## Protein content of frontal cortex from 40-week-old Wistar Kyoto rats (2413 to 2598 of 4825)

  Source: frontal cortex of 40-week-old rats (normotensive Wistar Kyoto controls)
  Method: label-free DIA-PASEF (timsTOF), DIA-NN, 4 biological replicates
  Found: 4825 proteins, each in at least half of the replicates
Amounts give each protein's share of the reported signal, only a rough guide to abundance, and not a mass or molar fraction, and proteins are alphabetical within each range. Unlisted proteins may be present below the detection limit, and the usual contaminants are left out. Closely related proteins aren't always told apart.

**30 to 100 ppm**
{"gene": "A1i3", "protein": "Alpha-1-inhibitor 3"}
{"gene": "Aarsd1", "protein": "Alanyl-tRNA editing protein Aarsd1"}
{"gene": "Ablim2", "protein": "Actin-binding LIM protein 2"}
{"gene": "Acap2", "protein": "Arf-GAP with coiled-coil, ANK repeat and PH domain-containing protein 2"}
{"gene": "Acbd3", "protein": "Golgi resident protein GCP60"}
{"gene": "Ahcyl2", "protein": "Adenosylhomocysteinase-like 2"}
{"gene": "Aifm1", "protein": "Apoptosis-inducing factor 1, mitochondrial"}
{"gene": "Aldh1a2", "protein": "Retinal dehydrogenase 2"}
{"gene": "Ampd3", "protein": "AMP deaminase 3"}
{"gene": "Arhgef1", "protein": "Rho guanine nucleotide exchange factor 1"}
{"gene": "Arih1", "protein": "Isoform of D3ZXL1, RBR-type E3 ubiquitin transferase"}
{"gene": "Armc10", "protein": "Armadillo repeat-containing protein 10"}
{"gene": "Arpin", "protein": "Arpin"}
{"gene": "Atp2c1", "protein": "Calcium-transporting ATPase type 2C member 1"}
{"gene": "Bcas3", "protein": "Isoform of A0A8I6GK77, BCAS3, microtubule associated cell migration factor"}
{"gene": "Bcat2", "protein": "Branched-chain-amino-acid aminotransferase, mitochondrial"}
{"gene": "Brsk1", "protein": "Serine/threonine-protein kinase BRSK1"}
{"gene": "C1h11orf58", "protein": "Small acidic protein"}
{"gene": "Cacna1b", "protein": "Voltage-dependent N-type calcium channel subunit alpha-1B"}
{"gene": "Cacnb4", "protein": "Voltage-dependent L-type calcium channel subunit beta-4"}
{"gene": "Cadps2", "protein": "Isoform of A0A8I6ASE4, Calcium dependent secretion activator 2"}
{"gene": "Cald1", "protein": "Non-muscle caldesmon"}
{"gene": "Carmil2", "protein": "Capping protein regulator and myosin 1 linker 2"}
{"gene": "Cast", "protein": "Calpastatin"}
{"gene": "Cbx3", "protein": "Chromobox 3"}
{"gene": "Ccdc88a", "protein": "Isoform of A0A8I6A5W7, Coiled coil domain containing 88A"}
{"gene": "Cck", "protein": "Cholecystokinin"}
{"gene": "Ccsap", "protein": "Centriole, cilia and spindle-associated protein"}
{"gene": "Cd151", "protein": "CD151 antigen"}
{"gene": "Cdk18", "protein": "Cyclin-dependent kinase 18"}
{"gene": "Cers1", "protein": "Ceramide synthase 1"}
{"gene": "Chmp3", "protein": "Charged multivesicular body protein 3"}
{"gene": "Ckap4", "protein": "Cytoskeleton-associated protein 4"}
{"gene": "Clpb", "protein": "Mitochondrial disaggregase"}
{"gene": "Copb1", "protein": "Coatomer subunit beta"}
{"gene": "Copb2", "protein": "Coatomer subunit beta'"}
{"gene": "Coq5", "protein": "2-methoxy-6-polyprenyl-1,4-benzoquinol methylase, mitochondrial"}
{"gene": "Cpped1", "protein": "Serine/threonine-protein phosphatase CPPED1"}
{"gene": "Cryz", "protein": "Quinone oxidoreductase"}
{"gene": "Ctnna1", "protein": "Catenin alpha 1"}
{"gene": "Cul4a", "protein": "Cullin 4A"}
{"gene": "Cyfip1", "protein": "Isoform of D4A8H8, Cytoplasmic FMR1-interacting protein"}
{"gene": "Cygb", "protein": "Cytoglobin"}
{"gene": "Dagla", "protein": "Diacylglycerol lipase-alpha"}
{"gene": "Daglb", "protein": "Diacylglycerol lipase-beta"}
{"gene": "Ddx19a", "protein": "Isoform of A0A8I6GAE6, RNA helicase"}
{"gene": "Dgkz", "protein": "Diacylglycerol kinase zeta"}
{"gene": "Dhrs7", "protein": "Isoform of A0A8I5ZN24, Dehydrogenase/reductase 7"}
{"gene": "Dhx29", "protein": "Isoform of D3ZHW0, ATP-dependent RNA helicase DHX29"}
{"gene": "Dmxl1", "protein": "Dmx-like 1"}
{"gene": "Dock3", "protein": "Dedicator of cyto-kinesis 3"}
{"gene": "Dock4", "protein": "Dedicator of cytokinesis 4"}
{"gene": "Dpp9", "protein": "Isoform of A0A8I6GBE0, Dipeptidyl peptidase 9"}
{"gene": "Ecsit", "protein": "Evolutionarily conserved signaling intermediate in Toll pathway, mitochondrial"}
{"gene": "Eif2ak4", "protein": "eIF-2-alpha kinase GCN2"}
{"gene": "Eif3f", "protein": "Eukaryotic translation initiation factor 3 subunit F"}
{"gene": "Elavl4", "protein": "ELAV-like protein 4"}
{"gene": "Elmod1", "protein": "ELMO domain containing 1"}
{"gene": "Eml1", "protein": "Echinoderm microtubule-associated protein-like 1"}
{"gene": "ENSRNOG00000068816", "protein": "Large ribosomal subunit protein mL50"}
{"gene": "Eny2", "protein": "Isoform of A0A8I5ZVD6, Transcription and mRNA export factor ENY2"}
{"gene": "Erh", "protein": "Isoform of B2RYQ5, Enhancer of rudimentary homolog"}
{"gene": "Fam171b", "protein": "Family with sequence similarity 171, member B"}
{"gene": "Fbxo41", "protein": "F-box protein 41"}
{"gene": "Fbxo6", "protein": "F-box only protein 6"}
{"gene": "Foxred1", "protein": "FAD-dependent oxidoreductase domain containing 1"}
{"gene": "Fxr2", "protein": "FMR1 autosomal homolog 2"}
{"gene": "Gabrg2", "protein": "Gamma-aminobutyric acid receptor subunit gamma-2"}
{"gene": "Gapvd1", "protein": "GTPase activating protein and VPS9 domains 1"}
{"gene": "Gca", "protein": "Isoform of D3ZYI0, Grancalcin"}
{"gene": "Gcat", "protein": "Glycine C-acetyltransferase"}
{"gene": "Gfus", "protein": "GDP-L-fucose synthase"}
{"gene": "Gnai3", "protein": "Guanine nucleotide-binding protein G(i) subunit alpha-3"}
{"gene": "Golga4", "protein": "Golgin subfamily A member 4"}
{"gene": "Gucy1a1", "protein": "Guanylate cyclase soluble subunit alpha-1"}
{"gene": "Hdac1", "protein": "Histone deacetylase 1"}
{"gene": "Hdac2", "protein": "Isoform of F7ENH8, Histone deacetylase 2"}
{"gene": "Hecw2", "protein": "HECT-type E3 ubiquitin transferase"}
{"gene": "Hook3", "protein": "Isoform of A0A8I5ZWS4, Hook microtubule-tethering protein 3"}
{"gene": "Hspa12b", "protein": "Isoform of D3ZVM5, Heat shock protein family A (Hsp70) member 12B"}
{"gene": "Ide", "protein": "Insulin-degrading enzyme"}
{"gene": "Ift22", "protein": "Intraflagellar transport protein 22 homolog"}
{"gene": "Inpp1", "protein": "Inositol polyphosphate-1-phosphatase"}
{"gene": "Inpp5a", "protein": "Inositol polyphosphate-5-phosphatase A"}
{"gene": "Kifbp", "protein": "KIF-binding protein"}
{"gene": "Kpna3", "protein": "Importin subunit alpha"}
{"gene": "Lrp4", "protein": "Low-density lipoprotein receptor-related protein 4"}
{"gene": "Lrrc8a", "protein": "Volume-regulated anion channel subunit LRRC8A"}
{"gene": "Lsm7", "protein": "LSM7 homolog, U6 small nuclear RNA and mRNA degradation associated"}
{"gene": "Map7d1", "protein": "MAP7 domain-containing protein 1"}
{"gene": "Mapk8", "protein": "Mitogen-activated protein kinase 8"}
{"gene": "Mcat", "protein": "Malonyl-CoA-acyl carrier protein transacylase"}
{"gene": "Mcrip1", "protein": "Mapk-regulated corepressor-interacting protein 1"}
{"gene": "Mdp1", "protein": "Magnesium-dependent phosphatase 1"}
{"gene": "Mettl5", "protein": "Isoform of A0A8I6AKX6, Methyltransferase like 5"}
{"gene": "Mfn2", "protein": "Mitofusin-2"}
{"gene": "Mpo", "protein": "Myeloperoxidase"}
{"gene": "Mrpl37", "protein": "Large ribosomal subunit protein mL37"}
{"gene": "Mrpl45", "protein": "Isoform of D4A104, Mitochondrial ribosomal protein L45"}
{"gene": "Mrpl51", "protein": "Isoform of D3ZPE6, Large ribosomal subunit protein mL51"}
{"gene": "Mrps31", "protein": "Small ribosomal subunit protein mS31"}
{"gene": "Mtarc2", "protein": "Mitochondrial amidoxime reducing component 2"}
{"gene": "Mtmr2", "protein": "Phosphatidylinositol-3,5-bisphosphate 3-phosphatase"}
{"gene": "Myo18a", "protein": "Unconventional myosin-XVIIIa"}
{"gene": "Myrip", "protein": "Rab effector MyRIP"}
{"gene": "Naca", "protein": "Isoform of M0R9L0, Nascent polypeptide associated complex subunit alpha"}
{"gene": "Nap1l1", "protein": "Nucleosome assembly protein 1-like 1"}
{"gene": "Nap1l5", "protein": "Nucleosome assembly protein 1-like 5"}
{"gene": "Ndel1", "protein": "Nuclear distribution protein nudE-like 1"}
{"gene": "Ndufa3", "protein": "Isoform of A0A8I6AGS3, NADH dehydrogenase [ubiquinone] 1 alpha subcomplex subunit 3"}
{"gene": "Ndufaf1", "protein": "Complex I intermediate-associated protein 30, mitochondrial"}
{"gene": "Nhlrc2", "protein": "Isoform of D3ZLM5, NHL repeat containing 2"}
{"gene": "Nmt1", "protein": "Glycylpeptide N-tetradecanoyltransferase 1"}
{"gene": "Nomo1", "protein": "Nodal modulator 1"}
{"gene": "Nubp2", "protein": "Cytosolic Fe-S cluster assembly factor NUBP2"}
{"gene": "Oxsm", "protein": "3-oxoacyl-[acyl-carrier-protein] synthase, mitochondrial"}
{"gene": "Pacsin3", "protein": "Isoform of G3V9N7, Protein kinase C and casein kinase substrate in neurons 3"}
{"gene": "Pank4", "protein": "4'-phosphopantetheine phosphatase"}
{"gene": "Pdia4", "protein": "Protein disulfide-isomerase A4"}
{"gene": "Pfdn6", "protein": "Prefoldin subunit 6"}
{"gene": "Pick1", "protein": "PRKCA-binding protein"}
{"gene": "Pitpnm3", "protein": "PITPNM family member 3"}
{"gene": "Pmpcb", "protein": "Mitochondrial-processing peptidase subunit beta"}
{"gene": "Ppp2r2d", "protein": "Serine/threonine-protein phosphatase 2A 55 kDa regulatory subunit B delta isoform"}
{"gene": "Psmd5", "protein": "26S proteasome non-ATPase regulatory subunit 5"}
{"gene": "Ptpmt1", "protein": "Phosphatidylglycerophosphatase and protein-tyrosine phosphatase 1"}
{"gene": "Ptpn5", "protein": "Tyrosine-protein phosphatase non-receptor type 5"}
{"gene": "Pycr3", "protein": "Pyrroline-5-carboxylate reductase 3"}
{"gene": "Rab10", "protein": "Ras-related protein Rab-10"}
{"gene": "Rab23", "protein": "RAB23, member RAS oncogene family"}
{"gene": "Rad23a", "protein": "UV excision repair protein RAD23"}
{"gene": "Rasgrf2", "protein": "Ras-specific guanine nucleotide-releasing factor 2"}
{"gene": "Rbfox3", "protein": "RNA binding protein fox-1 homolog 3"}
{"gene": "Rbmx", "protein": "RNA-binding motif protein, X chromosome"}
{"gene": "Rcan1", "protein": "Calcipressin-1"}
{"gene": "RGD1306271", "protein": "Similar to KIAA1549 protein"}
{"gene": "Rnf126", "protein": "RING-type E3 ubiquitin transferase"}
{"gene": "Rpl30", "protein": "Large ribosomal subunit protein eL30"}
{"gene": "Rps24", "protein": "Small ribosomal subunit protein eS24"}
{"gene": "Rptor", "protein": "Isoform of D3ZDU2, Regulatory associated protein of MTOR, complex 1"}
{"gene": "Rraga", "protein": "Ras-related GTP-binding protein A"}
{"gene": "Sart3", "protein": "Spliceosome associated factor 3, U4/U6 recycling protein"}
{"gene": "Sec11c", "protein": "Signal peptidase complex catalytic subunit SEC11C"}
{"gene": "Sec13", "protein": "Protein SEC13 homolog"}
{"gene": "Sec24c", "protein": "Isoform of B5DEG8, SEC24 homolog C, COPII coat complex component"}
{"gene": "Sez6l", "protein": "Isoform of D4AD89, Seizure related 6 homolog like"}
{"gene": "Shank1", "protein": "SH3 and multiple ankyrin repeat domains protein 1"}
{"gene": "Shd", "protein": "Isoform of M0R864, Src homology 2 domain-containing transforming protein D"}
{"gene": "Slc12a2", "protein": "Isoform of E9PTX9, Solute carrier family 12 member 2"}
{"gene": "Slc14a1", "protein": "Urea transporter 1"}
{"gene": "Slc25a25", "protein": "Mitochondrial adenyl nucleotide antiporter SLC25A25"}
{"gene": "Smim20", "protein": "Small integral membrane protein 20"}
{"gene": "Sms", "protein": "Spermine synthase"}
{"gene": "Sorl1", "protein": "Sortilin-related receptor"}
{"gene": "Spg7", "protein": "Mitochondrial inner membrane m-AAA protease component paraplegin"}
{"gene": "Sra1", "protein": "Steroid receptor RNA activator 1"}
{"gene": "Strip1", "protein": "Isoform of G3V8E2, Striatin interacting protein 1"}
{"gene": "Stt3b", "protein": "Isoform of B2RYD7, dolichyl-diphosphooligosaccharide--protein glycotransferase"}
{"gene": "Stx8", "protein": "Syntaxin-8"}
{"gene": "Stxbp5l", "protein": "Syntaxin binding protein 5-like"}
{"gene": "Tesc", "protein": "Isoform of D3ZTN1, Tescalcin"}
{"gene": "Tm9sf2", "protein": "Transmembrane 9 superfamily member 2"}
{"gene": "Tomm5", "protein": "Translocase of outer mitochondrial membrane 5"}
{"gene": "Tpd52l1", "protein": "TPD52 like 1"}
{"gene": "Trappc6b", "protein": "Trafficking protein particle complex subunit 6B"}
{"gene": "Trim9", "protein": "E3 ubiquitin-protein ligase TRIM9"}
{"gene": "Tspan2", "protein": "Tetraspanin-2"}
{"gene": "Tspyl4", "protein": "TSPY-like 4"}
{"gene": "Ttc1", "protein": "Tetratricopeptide repeat domain 1"}
{"gene": "Ttc9", "protein": "Isoform of D3ZS76, Tetratricopeptide repeat domain 9"}
{"gene": "Ttl", "protein": "Tubulin--tyrosine ligase"}
{"gene": "Txn2", "protein": "Thioredoxin, mitochondrial"}
{"gene": "Ube2h", "protein": "Ubiquitin-conjugating enzyme E2H"}
{"gene": "Uck1", "protein": "Uridine-cytidine kinase"}
{"gene": "Upf1", "protein": "UPF1, RNA helicase and ATPase"}
{"gene": "Urod", "protein": "Uroporphyrinogen decarboxylase"}
{"gene": "Usp15", "protein": "Ubiquitin carboxyl-terminal hydrolase 15"}
{"gene": "Vcam1", "protein": "Vascular cell adhesion protein 1"}
{"gene": "Vps25", "protein": "Vacuolar protein-sorting-associated protein 25"}
{"gene": "Vps41", "protein": "Vacuolar protein sorting-associated protein 41 homolog"}
{"gene": "Vti1a", "protein": "Vesicle transport through interaction with t-SNAREs homolog 1A"}
{"gene": "Washc5", "protein": "Isoform of A0A8I6AFP0, WASH complex subunit 5"}
{"gene": "Wdfy1", "protein": "WD repeat and FYVE domain containing 1"}
{"gene": "Wdr26", "protein": "WD repeat-containing protein 26"}
{"gene": "Wdr54", "protein": "WD repeat domain 54"}
{"gene": "Wdr91", "protein": "WD repeat-containing protein 91"}